Mus musculus Pcdhga11 (Protocadherin gamma A11)

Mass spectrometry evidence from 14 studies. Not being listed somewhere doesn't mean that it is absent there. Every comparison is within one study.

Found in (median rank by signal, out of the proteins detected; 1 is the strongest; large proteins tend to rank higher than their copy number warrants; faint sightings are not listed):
cerebrospinal fluid  no. 1100 of 1900 (3 studies, 860 to 1200)
cortical neurons  no. 3100 of 8600 (1 study)
hippocampal neurons  no. 2900 of 7300 (2 studies, 2400 to 3300)
cerebral cortex  no. 3200 of 7100 (2 studies, 1500 to 5000)
hippocampus  no. 3200 of 6600 (3 studies, 1700 to 5800)
stomach  no. 3400 of 7100 (1 study)
primary neurons  no. 4300 of 9200 (1 study)
cultured hippocampal neurons  no. 3000 of 4400 (1 study)
large intestine  no. 4000 of 7300 (1 study)
prefrontal cortex  no. 4400 of 6400 (1 study)

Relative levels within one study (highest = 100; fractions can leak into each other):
brain 100, stomach 58, large intestine 51, lung 36, down to spleen 29

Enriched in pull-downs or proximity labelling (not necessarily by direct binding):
primary hippocampal neurons from wild-type neonatal mice cultured to DIV12, biotinylated by antibody-guided proximity labeling | anti-IgLON5 antibody-induced IgLON5 cluster proximity labeling vs control IgG labeling | 16x (n=4)